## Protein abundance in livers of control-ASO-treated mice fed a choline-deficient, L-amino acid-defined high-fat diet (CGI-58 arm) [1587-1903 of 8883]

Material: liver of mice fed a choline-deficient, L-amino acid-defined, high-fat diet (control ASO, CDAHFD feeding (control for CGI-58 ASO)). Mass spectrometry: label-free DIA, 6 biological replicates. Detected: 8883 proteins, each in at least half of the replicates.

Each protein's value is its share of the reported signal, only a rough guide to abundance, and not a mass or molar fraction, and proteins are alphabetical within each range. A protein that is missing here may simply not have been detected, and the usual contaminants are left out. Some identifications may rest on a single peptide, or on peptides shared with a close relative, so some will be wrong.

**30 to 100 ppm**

Aacs
Aarsd1
Abca6
Abcb4
Abcb7
Abcc6
Acp6
Acyp1
Afdn
Ahcyl1
Akap1
Ambp
Anxa1
Aox1
Ap1s1/Ap1s2
Ap2m1
Ap2s1
Apoa5
Apoc1
Aprt
Arpc1a
Atp6v0d1
Bag3
Bche
Bgn
Bola2
Bpgm
Bri3bp
Btf3
Bub3
C2cd2
C4bpa
Ca8
Capns1
Cars1
Casp3
Casp6
Cbx1
Cd1d1
Cd44
Cd47
Cd68
Cdc37
Cfb
Chil3
Cisd2
Clec4f
Clptm1
Cmpk2
Cnbp
Col4a2
Colgalt1
Copg2
Cops3
Cops5
Coq6
Coro1a
Coro1c
Cpsf6
Crkl
Crp
Csde1
Csk
Ctsl
Cul2
Cutc
Cxadr
Cyp39a1
Cyp3a25
Cyp4b1
Dap3
Dazap1
Dcn
Dcps
Ddx6
Dek
Dhrs7b
Dhx15/Dhx8
Diablo
Dnaja2
Dnm1l
Drg1
Ecm1
Eif2b1
Eif2b5
Eif3i
Eif4g2
Emc7
Enpep
Enpp3
Epb41l2
Eps8l2
Erlin1
Ero1b
Etnppl
Fam162a
Fam98a
Fermt2
Fkbp5
Fmo2
Fndc3a
Fubp1
Fxn
G6pc1
Gaa
Gabarap/Gabarapl1
Galns
Galt
Gamt
Gart
Gba1
Get3
Ggcx
Ghitm
Glb1
Gmppa
Gna11
Gnas
Gps1
Gstm5
Gstt3
Guk1
Hdhd5
Hebp1
Hexa
Hmbs
Hmgb3
Hmox1
Hnrnph2
Hp1bp3
Hsd17b7
Hsph1
Htra4/Htra2
Icam1
Idh3g
Ifi35
Ifih1
Igbp1
Igha
Ilk
Iqgap1
Isca2
Itih4
Itpr2
Kgd4
Kif13b
Krt7
Larp4
Lgals1
Lgals3
Lima1
Lims2
Lin7a
Lpgat1
Lrpap1
Lsm12
Lsm3
Lsr
Macrod1
Magt1
Mbnl2
Mecr
Memo1
Metap1
Mgll
Mindy1
Mob1a/Mob1b
Mpp1
Mrpl38
Mrps10
Mrps21
Mrps23
Mrps28
Mrps34
Mrrf
Mt1
Mthfs
Mtnd1
Mtx1
Mtx2
Mvk
Myh11
Naa15
Nags
Nap1l4
Nceh1
Nck1
Ncln
Ncstn
Ndufaf3
Ndufaf4
Nedd4
Nfu1
Ngp
Nln
Nmi
Npc1
Npepl1
Nras/Hras
Nsf
Nudt19
Ociad1
Opa1
Osbpl8
Ostc
Pacsin3
Pafah1b1
Pafah2
Pak2
Pals2
Pdcd4
Pdcd5
Pdk2
Pdlim5
Pepd
Pex6
Pfas
Pfkl
Pir
Pitpna
Pla2g12b
Pla2g15
Plbd2
Plpp3
Ppcs
Ppp1r7
Prcp
Prkaa2/Prkaa1
Prpf8
Prrc1
Ptbp3
Ptgs1
Ptpn6
Pygm/Pygb
Rab4a
Rab5a
Rab9a
Raly
Rangap1
Rap2a/Rap2b/Rap2c
Rbm14
Rbm8a
Rigi
Rnps1
Rpl22l1
Rpl29
Rps5
Rras
S100a10
Scamp3
Sec23b
Selenoo
Septin11
Septin7
Septin9
Serpina6
Serpinb6
Serpinf2
Sf1
Sf3a1
Sf3b3
Sgpl1
Sgta
Sh3bgrl3
Slc22a1
Slc33a1
Slc35a3
Slc4a4
Slco2b1
Smap2
Snrnp200
Snrpf
Sntb1
Snu13
Snx27
Soat2
Srp14
Srsf5
Stat3
Stmn1
Stom
Sts
Tap2
Tbcel
Tbl2
Tfg
Tha1
Thrap3
Tinagl1
Tlcd4
Tm9sf2
Tmem11
Tmem33
Tmpo
Tmx1
Tnpo1
Tns1
Tomm40
Tor1aip1
Tram1
Trim28
Twf1
Txn2
U2af2
Uap1
Uap1l1
Ubqln1
Umps
Uqcrh
Vamp8
Vps29
Vwa5a
Wars1
Wbp2
Yme1l1
Zbtb8os
Znf207